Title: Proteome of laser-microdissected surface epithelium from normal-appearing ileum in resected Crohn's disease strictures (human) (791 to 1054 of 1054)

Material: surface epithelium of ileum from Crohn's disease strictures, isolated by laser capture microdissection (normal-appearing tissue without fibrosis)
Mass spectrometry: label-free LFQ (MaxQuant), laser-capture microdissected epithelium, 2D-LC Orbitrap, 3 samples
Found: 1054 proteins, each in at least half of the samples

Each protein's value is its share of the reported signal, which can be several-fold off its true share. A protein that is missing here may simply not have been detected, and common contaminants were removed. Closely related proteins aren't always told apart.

Unconventional myosin-Vb (MYO5B): 77 ppm; Small ribosomal subunit protein eS24 (RPS24): 77 ppm; Vasodilator-stimulated phosphoprotein (VASP): 77 ppm, found in 2 of 3; Eosinophil peroxidase (EPX): 76 ppm; Phosphatidylinositol transfer protein alpha isoform (PITPNA): 75 ppm; NSFL1 cofactor p47 (NSFL1C): 75 ppm, found in 2 of 3; Acidic leucine-rich nuclear phosphoprotein 32 family member A (ANP32A): 75 ppm, found in 2 of 3; Kinesin-1 heavy chain (KIF5B): 74 ppm; Stress-induced-phosphoprotein 1 (STIP1): 74 ppm; Mitochondrial import receptor subunit TOM70 (TOMM70): 73 ppm; Erlin-1 (ERLIN1/ERLIN2): 73 ppm; Propionyl-CoA carboxylase beta chain, mitochondrial (PCCB): 73 ppm; F-actin-capping protein subunit alpha-2 (CAPZA2): 72 ppm; Vesicular integral-membrane protein VIP36 (LMAN2): 71 ppm, found in 2 of 3; IST1 homolog (IST1): 71 ppm; Na(+)/H(+) exchange regulatory cofactor NHE-RF3 (PDZK1/PDZK1P1): 71 ppm, found in 2 of 3; Dehydrogenase/reductase SDR family member 1 (DHRS1): 71 ppm; Serine hydroxymethyltransferase, mitochondrial (SHMT2): 71 ppm; Prolyl endopeptidase (PREP): 71 ppm; Chromobox protein homolog 3 (CBX3): 71 ppm; E3 ubiquitin-protein ligase HECTD3 (HECTD3): 71 ppm; Sorting nexin-1 (SNX1): 70 ppm; Putative protein FAM10A5 (ST13P5/ST13): 70 ppm; Mesencephalic astrocyte-derived neurotrophic factor (MANF): 70 ppm, found in 2 of 3; Tumor protein D52 (TPD52): 70 ppm, found in 2 of 3.
Drebrin-like protein (DBNL): 70 ppm; Calumenin (CALU): 70 ppm; Charged multivesicular body protein 2a (CHMP2A): 70 ppm; L-xylulose reductase (DCXR): 70 ppm, found in 2 of 3; Eukaryotic translation initiation factor 3 subunit G (EIF3G): 69 ppm; Peptidyl-prolyl cis-trans isomerase FKBP3 (FKBP3): 69 ppm; Diablo IAP-binding mitochondrial protein (DIABLO): 69 ppm, found in 2 of 3; Microtubule-associated protein RP/EB family member 1 (MAPRE1): 69 ppm; Thioredoxin-like protein 1 (TXNL1): 68 ppm; Beta-2-microglobulin (B2M): 68 ppm, found in 2 of 3; RNA-binding protein EWS (EWSR1): 68 ppm; Protein LYRIC (MTDH): 67 ppm; Tapasin (TAPBP): 67 ppm; Transmembrane emp24 domain-containing protein 2 (TMED2): 67 ppm; Eukaryotic translation initiation factor 2 subunit 1 (EIF2S1): 67 ppm, found in 2 of 3; Platelet-activating factor acetylhydrolase IB subunit beta (PAFAH1B1): 67 ppm; 26S proteasome regulatory subunit 10B (PSMC6): 67 ppm; cAMP-dependent protein kinase type I-alpha regulatory subunit (PRKAR1A): 66 ppm; S-formylglutathione hydrolase (ESD): 66 ppm; Galactokinase (GALK1): 65 ppm; Glycerol kinase 3 (GK3/GK): 65 ppm; Actin-related protein 2/3 complex subunit 3 (ARPC3): 65 ppm, found in 2 of 3; Proteasome subunit beta type-9 (PSMB9): 65 ppm; Myristoylated alanine-rich C-kinase substrate (MARCKS): 65 ppm; Cytochrome c (CYCS): 64 ppm.
E3 ubiquitin/ISG15 ligase TRIM25 (TRIM25): 64 ppm; AP-2 complex subunit alpha-1 (AP2A1): 63 ppm; Vesicle-associated membrane protein-associated protein A (VAPA): 63 ppm; Protein FAM162A (FAM162A): 63 ppm, found in 2 of 3; Succinate--CoA ligase [ADP-forming] subunit beta, mitochondrial (SUCLA2): 63 ppm; Lupus La protein (SSB): 62 ppm; Cysteine and glycine-rich protein 1 (CSRP1): 62 ppm; Glycerol-3-phosphate dehydrogenase 1-like protein (GPD1L): 62 ppm; Actin-related protein 2/3 complex subunit 5-like protein (ARPC5L): 61 ppm; 26S proteasome regulatory subunit 7 (PSMC2): 61 ppm; GTP-binding nuclear protein Ran (RAN): 61 ppm; All-trans-retinol 13,14-reductase (RETSAT): 60 ppm, found in 2 of 3; Harmonin (USH1C): 60 ppm, found in 2 of 3; Testin (TES): 60 ppm; 26S proteasome non-ATPase regulatory subunit 5 (PSMD5): 60 ppm; Acid ceramidase (ASAH1): 60 ppm, found in 2 of 3; Galectin-1 (LGALS1): 59 ppm, found in 2 of 3; Tissue alpha-L-fucosidase (FUCA1): 59 ppm, found in 2 of 3; UDP-glucose 4-epimerase (GALE): 59 ppm; ADP-ribosylation factor 4 (ARF4): 59 ppm, found in 2 of 3; Protein mono-ADP-ribosyltransferase PARP4 (PARP4): 58 ppm; Cytoplasmic FMR1-interacting protein 1 (CYFIP1/CYFIP2): 58 ppm; Protein FAM3B (FAM3B): 58 ppm, found in 2 of 3; Protein Hook homolog 1 (HOOK1): 57 ppm, found in 2 of 3; Scaffold attachment factor B1 (SAFB/SAFB2): 57 ppm.
Dolichyl-diphosphooligosaccharide--protein glycosyltransferase subunit DAD1 (DAD1): 57 ppm, found in 2 of 3; Cytochrome b-c1 complex subunit 6, mitochondrial (UQCRH): 57 ppm; Echinoderm microtubule-associated protein-like 2 (EML2): 56 ppm; Antithrombin-III (SERPINC1): 56 ppm; Cytoplasmic dynein 1 intermediate chain 2 (DYNC1I2): 56 ppm, found in 2 of 3; Amino acid transporter heavy chain SLC3A2 (SLC3A2): 55 ppm, found in 2 of 3; Myosin light chain kinase, smooth muscle (MYLK): 55 ppm; Protein FAM98B (FAM98B): 55 ppm; Glutathione S-transferase 3, mitochondrial (MGST3): 55 ppm, found in 2 of 3; Oxysterol-binding protein 1 (OSBP): 55 ppm, found in 2 of 3; Actin-related protein 2/3 complex subunit 1A (ARPC1A): 55 ppm; Clathrin light chain A (CLTA): 55 ppm; Gamma-adducin (ADD3): 54 ppm, found in 2 of 3; Signal transducer and activator of transcription 3 (STAT3): 54 ppm; Pyridoxine-5'-phosphate oxidase (PNPO): 54 ppm, found in 2 of 3; Lon protease homolog, mitochondrial (LONP1): 54 ppm; Intestinal-type alkaline phosphatase (ALPI): 54 ppm, found in 2 of 3; 6-phosphofructo-2-kinase/fructose-2,6-bisphosphatase 2 (PFKFB2/PFKFB1): 54 ppm, found in 2 of 3; Golgi membrane protein 1 (GOLM1): 54 ppm; Eukaryotic translation initiation factor 3 subunit D (EIF3D): 54 ppm; Phosphopentomutase (PGM2): 53 ppm; 26S proteasome non-ATPase regulatory subunit 2 (PSMD2): 53 ppm; Acylamino-acid-releasing enzyme (APEH): 53 ppm, found in 2 of 3; Growth factor receptor-bound protein 2 (GRB2): 52 ppm; 26S proteasome non-ATPase regulatory subunit 11 (PSMD11): 52 ppm, found in 2 of 3.
Kinectin (KTN1): 52 ppm; Heme oxygenase 1 (HMOX1): 51 ppm; ATP-citrate synthase (ACLY): 51 ppm; Small ribosomal subunit protein mS22 (MRPS22): 51 ppm; Hephaestin (HEPH): 51 ppm, found in 2 of 3; Flavin-containing monooxygenase 5 (FMO5): 51 ppm, found in 2 of 3; Cleavage and polyadenylation specificity factor subunit 5 (NUDT21): 51 ppm; ERO1-like protein alpha (ERO1A): 51 ppm, found in 2 of 3; Golgi integral membrane protein 4 (GOLIM4): 51 ppm, found in 2 of 3; Phenylalanine--tRNA ligase alpha subunit (FARSA): 51 ppm; Phenylalanine--tRNA ligase beta subunit (FARSB): 51 ppm; Ethylmalonyl-CoA decarboxylase (ECHDC1): 50 ppm; Large ribosomal subunit protein eL20 (RPL18A): 50 ppm, found in 2 of 3; Alpha-endosulfine (ENSA): 49 ppm; Galectin-9 (LGALS9/LGALS9C/LGALS9B): 49 ppm, found in 2 of 3; Alanine aminotransferase 1 (GPT): 49 ppm, found in 2 of 3; NAD(P)H dehydrogenase [quinone] 1 (NQO1): 48 ppm, found in 2 of 3; NADH dehydrogenase [ubiquinone] 1 beta subcomplex subunit 9 (NDUFB9): 48 ppm; RNA-binding protein 39 (RBM39): 48 ppm, found in 2 of 3; Tyrosine-protein kinase SYK (SYK): 48 ppm, found in 2 of 3; Rab GDP dissociation inhibitor alpha (GDI1): 48 ppm, found in 2 of 3; Putative RNA-binding protein Luc7-like 2 (LUC7L2): 48 ppm; Heterochromatin protein 1-binding protein 3 (HP1BP3): 47 ppm, found in 2 of 3; Methylcrotonoyl-CoA carboxylase subunit alpha, mitochondrial (MCCC1): 47 ppm; Ras-related protein Rab-27A (RAB27A): 47 ppm, found in 2 of 3.
Protein phosphatase 1 regulatory subunit 7 (PPP1R7): 46 ppm, found in 2 of 3; Protein transport protein Sec24C (SEC24C): 46 ppm; Collagen alpha-1(III) chain (COL3A1): 46 ppm, found in 2 of 3; Cyclin-G-associated kinase (GAK): 46 ppm; Cathepsin Z (CTSZ): 46 ppm, found in 2 of 3; NADH dehydrogenase [ubiquinone] iron-sulfur protein 8, mitochondrial (NDUFS8): 46 ppm; Peripheral plasma membrane protein CASK (CASK): 46 ppm; Cysteine--tRNA ligase, cytoplasmic (CARS1): 45 ppm; Rho GDP-dissociation inhibitor 2 (ARHGDIB): 45 ppm, found in 2 of 3; Lysophospholipase D GDPD3 (GDPD3): 45 ppm, found in 2 of 3; Poly [ADP-ribose] polymerase 1 (PARP1): 45 ppm; Ran-specific GTPase-activating protein (RANBP1): 45 ppm, found in 2 of 3; Eukaryotic translation initiation factor 3 subunit A (EIF3A): 44 ppm; GDP-L-fucose synthase (GFUS): 44 ppm; Single-stranded DNA-binding protein, mitochondrial (SSBP1): 44 ppm, found in 2 of 3; Vacuolar protein sorting-associated protein 4B (VPS4B): 44 ppm, found in 2 of 3; U2 small nuclear ribonucleoprotein A' (SNRPA1): 44 ppm, found in 2 of 3; Choline dehydrogenase, mitochondrial (CHDH): 44 ppm, found in 2 of 3; Transport and Golgi organization protein 1 homolog (MIA3): 44 ppm; Very-long-chain (3R)-3-hydroxyacyl-CoA dehydratase 3 (HACD3): 43 ppm; rRNA 2'-O-methyltransferase fibrillarin (FBL): 43 ppm, found in 2 of 3; Alpha-mannosidase 2 (MAN2A1): 43 ppm, found in 2 of 3; 2-acylglycerol O-acyltransferase 2 (MOGAT2): 42 ppm, found in 2 of 3; Splicing factor 3A subunit 1 (SF3A1): 42 ppm; Membrane-bound acylglycerophosphatidylinositol O-acyltransferase MBOAT7 (MBOAT7): 41 ppm, found in 2 of 3.
Mitochondrial import inner membrane translocase subunit Tim8 A (TIMM8A): 41 ppm, found in 2 of 3; Isocitrate dehydrogenase [NAD] subunit gamma, mitochondrial (IDH3G): 41 ppm, found in 2 of 3; Regulation of nuclear pre-mRNA domain-containing protein 1B (RPRD1B): 41 ppm, found in 2 of 3; E3 ubiquitin-protein ligase TRIM21 (TRIM21): 41 ppm; Disks large homolog 1 (DLG1/DLG2): 41 ppm; Lysosomal protective protein (CTSA): 41 ppm, found in 2 of 3; Valine--tRNA ligase (VARS1): 41 ppm, found in 2 of 3; Cystatin-C (CST3): 40 ppm; Immunoglobulin heavy constant gamma 3 (IGHG3): 40 ppm, found in 2 of 3; Vacuolar protein sorting-associated protein 26A (VPS26A): 40 ppm; Eukaryotic translation initiation factor 3 subunit L (EIF3L): 39 ppm; von Willebrand factor A domain-containing protein 5A (VWA5A): 39 ppm; Mannose-1-phosphate guanylyltransferase catalytic subunit beta (GMPPB): 39 ppm, found in 2 of 3; Alpha-adducin (ADD1): 39 ppm; Alpha-2-macroglobulin (A2M): 39 ppm, found in 2 of 3; SAP domain-containing ribonucleoprotein (SARNP): 39 ppm; Developmentally-regulated GTP-binding protein 1 (DRG1): 38 ppm; Serine hydrolase BPHL (BPHL): 38 ppm, found in 2 of 3; Ribosomal protein S6 kinase alpha-1 (RPS6KA1): 38 ppm; Leucine zipper protein 1 (LUZP1): 38 ppm; Protein S100-P (S100P): 38 ppm, found in 2 of 3; Desmocollin-2 (DSC2): 37 ppm, found in 2 of 3; Far upstream element-binding protein 3 (FUBP3): 37 ppm; Polypeptide N-acetylgalactosaminyltransferase 4 (GALNT4): 37 ppm; 4-aminobutyrate aminotransferase, mitochondrial (ABAT): 37 ppm, found in 2 of 3.
UV excision repair protein RAD23 homolog B (RAD23B): 37 ppm, found in 2 of 3; Band 4.1-like protein 2 (EPB41L2): 37 ppm; Tyrosine--tRNA ligase, cytoplasmic (YARS1): 36 ppm; Myosin light chain 1/3, skeletal muscle isoform (MYL1/MYL3): 36 ppm, found in 2 of 3; Eukaryotic translation initiation factor 3 subunit H (EIF3H): 35 ppm; Melanoma inhibitory activity protein 2 (MIA2/CTAGE6/CTAGE15): 35 ppm; Serine/arginine repetitive matrix protein 1 (SRRM1): 35 ppm; Protein phosphatase 1 regulatory subunit 12A (PPP1R12A): 34 ppm; Mitochondrial import receptor subunit TOM22 homolog (TOMM22): 33 ppm, found in 2 of 3; Protein flightless-1 homolog (FLII): 33 ppm, found in 2 of 3; Septin-11 (SEPTIN11/SEPTIN6/SEPTIN8): 33 ppm, found in 2 of 3; Queuosine 5'-phosphate N-glycosylase/hydrolase (QNG1): 33 ppm; Tyrosine-protein kinase Lyn (LYN): 33 ppm; Synaptogyrin-2 (SYNGR2): 33 ppm; 5-oxoprolinase (OPLAH): 33 ppm; ATP-binding cassette sub-family F member 1 (ABCF1): 32 ppm; Paraspeckle component 1 (PSPC1): 32 ppm, found in 2 of 3; Polypyrimidine tract-binding protein 1 (PTBP1): 32 ppm, found in 2 of 3; Large ribosomal subunit protein uL22m (MRPL22): 31 ppm; Signal peptide peptidase (HM13): 31 ppm, found in 2 of 3; Long-chain fatty acid transport protein 2 (SLC27A2): 31 ppm, found in 2 of 3; Ras GTPase-activating protein-binding protein 2 (G3BP2): 31 ppm; Starch-binding domain-containing protein 1 (STBD1): 31 ppm, found in 2 of 3; Isoleucine--tRNA ligase, cytoplasmic (IARS1): 31 ppm, found in 2 of 3; Mannosyl-oligosaccharide glucosidase (MOGS): 30 ppm, found in 2 of 3.
Mannosyl-oligosaccharide 1,2-alpha-mannosidase IA (MAN1A1): 30 ppm, found in 2 of 3; Serine/threonine-protein phosphatase PP1-beta catalytic subunit (PPP1CB): 29 ppm, found in 2 of 3; Vitronectin (VTN): 29 ppm, found in 2 of 3; Dolichyl-diphosphooligosaccharide--protein glycosyltransferase subunit STT3B (STT3B): 29 ppm, found in 2 of 3; AP-1 complex subunit mu-2 (AP1M2): 29 ppm, found in 2 of 3; Eukaryotic peptide chain release factor subunit 1 (ETF1): 29 ppm; Hexokinase-1 (HK1): 29 ppm, found in 2 of 3; Double-strand-break repair protein rad21 homolog (RAD21): 28 ppm; Propionyl-CoA carboxylase alpha chain, mitochondrial (PCCA): 28 ppm, found in 2 of 3; Long-chain fatty acid transport protein 4 (SLC27A4): 28 ppm; Acetyl-coenzyme A synthetase, cytoplasmic (ACSS2): 28 ppm, found in 2 of 3; Proline dehydrogenase 1, mitochondrial (PRODH): 28 ppm, found in 2 of 3; Transmembrane 9 superfamily member 3 (TM9SF3): 28 ppm, found in 2 of 3; Sideroflexin-3 (SFXN3): 28 ppm, found in 2 of 3; Myoferlin (MYOF): 27 ppm; Metal transporter CNNM4 (CNNM4/CNNM2): 27 ppm, found in 2 of 3; Collagen alpha-2(IV) chain (COL4A2): 27 ppm, found in 2 of 3; 5'-AMP-activated protein kinase catalytic subunit alpha-1 (PRKAA1): 27 ppm, found in 2 of 3; Chromatin target of PRMT1 protein (CHTOP): 27 ppm, found in 2 of 3; Coiled-coil and C2 domain-containing protein 1A (CC2D1A): 26 ppm, found in 2 of 3; Eukaryotic translation initiation factor 3 subunit E (EIF3E): 26 ppm, found in 2 of 3; Dynactin subunit 1 (DCTN1): 26 ppm, found in 2 of 3; 26S proteasome non-ATPase regulatory subunit 3 (PSMD3): 26 ppm; Unconventional myosin-XVB (MYO15B): 26 ppm, found in 2 of 3; Ubiquitin-like modifier-activating enzyme 7 (UBA7): 26 ppm.
Transcription factor A, mitochondrial (TFAM): 26 ppm, found in 2 of 3; Complement factor B (CFB): 25 ppm, found in 2 of 3; Zinc finger ZZ-type and EF-hand domain-containing protein 1 (ZZEF1): 25 ppm, found in 2 of 3; Unconventional myosin-Ie (MYO1E): 25 ppm, found in 2 of 3; Caprin-1 (CAPRIN1): 25 ppm, found in 2 of 3; Fibronectin (FN1): 24 ppm, found in 2 of 3; Serine/threonine-protein phosphatase 2A 56 kDa regulatory subunit delta isoform (PPP2R5D): 24 ppm, found in 2 of 3; Caveolae-associated protein 1 (CAVIN1): 24 ppm, found in 2 of 3; Zinc finger CCCH domain-containing protein 15 (ZC3H15): 24 ppm, found in 2 of 3; Proteasome subunit beta type-10 (PSMB10): 24 ppm, found in 2 of 3; Death-associated protein kinase 3 (DAPK3): 23 ppm; Profilin-2 (PFN2): 23 ppm, found in 2 of 3; AP-3 complex subunit beta-1 (AP3B1): 22 ppm, found in 2 of 3; Acetyl-coenzyme A synthetase 2-like, mitochondrial (ACSS1): 21 ppm, found in 2 of 3; Golgi resident protein GCP60 (ACBD3): 21 ppm, found in 2 of 3; Eukaryotic translation initiation factor 5B (EIF5B): 20 ppm, found in 2 of 3; Phosphopantothenate--cysteine ligase (PPCS): 20 ppm, found in 2 of 3; Emerin (EMD): 20 ppm; Epithelial splicing regulatory protein 1 (ESRP1/ESRP2): 20 ppm, found in 2 of 3; Early endosome antigen 1 (EEA1): 19 ppm; Zinc finger CCCH-type antiviral protein 1 (ZC3HAV1): 19 ppm, found in 2 of 3; N-acetyl-D-glucosamine kinase (NAGK): 19 ppm, found in 2 of 3; DNA damage-binding protein 1 (DDB1): 19 ppm, found in 2 of 3; Endophilin-A2 (SH3GL1/SH3GL2): 18 ppm, found in 2 of 3; HLA class I histocompatibility antigen, alpha chain F (HLA-F): 18 ppm.
Receptor-type tyrosine-protein phosphatase C (PTPRC): 18 ppm; Ubiquitin-like modifier-activating enzyme 6 (UBA6): 17 ppm, found in 2 of 3; Golgin subfamily B member 1 (GOLGB1): 17 ppm, found in 2 of 3; Dynamin-like GTPase OPA1, mitochondrial (OPA1): 16 ppm, found in 2 of 3; Alanine--tRNA ligase, mitochondrial (AARS2): 16 ppm; Immunoglobulin-binding protein 1 (IGBP1): 15 ppm, found in 2 of 3; 26S proteasome non-ATPase regulatory subunit 4 (PSMD4): 15 ppm; Golgi-specific brefeldin A-resistance guanine nucleotide exchange factor 1 (GBF1): 14 ppm, found in 2 of 3; Ran GTPase-activating protein 1 (RANGAP1): 13 ppm, found in 2 of 3; Protein transport protein Sec23B (SEC23B): 13 ppm, found in 2 of 3; 3-hydroxyanthranilate 3,4-dioxygenase (HAAO): 12 ppm, found in 2 of 3; Signal recognition particle receptor subunit alpha (SRPRA): 9.9 ppm, found in 2 of 3; MICAL-like protein 2 (MICALL2): 8.8 ppm, found in 2 of 3; Laminin subunit gamma-2 (LAMC2): 6.1 ppm, found in 2 of 3.